## Gallus gallus F1NEQ4, A2M_recep domain-containing protein

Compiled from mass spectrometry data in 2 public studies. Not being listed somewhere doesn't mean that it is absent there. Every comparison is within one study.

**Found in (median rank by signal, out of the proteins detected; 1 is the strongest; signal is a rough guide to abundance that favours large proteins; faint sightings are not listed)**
blood plasma: #54 of 160 (1 study)

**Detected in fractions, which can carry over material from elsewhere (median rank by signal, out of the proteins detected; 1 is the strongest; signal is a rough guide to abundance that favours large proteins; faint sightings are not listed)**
egg yolk, extracellular vesicles: #74 of 490 (1 study)

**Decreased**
severe necrotic enteritis vs control, in blood plasma of broiler chickens: 2.1× (n=9)